## Hordeum vulgare A0A287X7Y0, Uncharacterized protein

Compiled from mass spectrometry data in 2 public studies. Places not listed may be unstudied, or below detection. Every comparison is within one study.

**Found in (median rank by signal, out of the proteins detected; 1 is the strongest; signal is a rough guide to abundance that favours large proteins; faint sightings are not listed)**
  root	rank 680 of 1900 (1 study)
  root tip	rank 1100 of 3900 (1 study)

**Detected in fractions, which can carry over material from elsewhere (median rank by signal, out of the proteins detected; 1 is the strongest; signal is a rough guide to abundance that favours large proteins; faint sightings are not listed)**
  root tip, chromosome-depleted fraction	rank 410 of 4200 (1 study)
  root tip, chromosomes	rank 910 of 3400 (1 study)

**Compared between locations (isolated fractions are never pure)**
  shoot vs root, untreated [Hordeum vulgare]: quantified only in root control (n=3)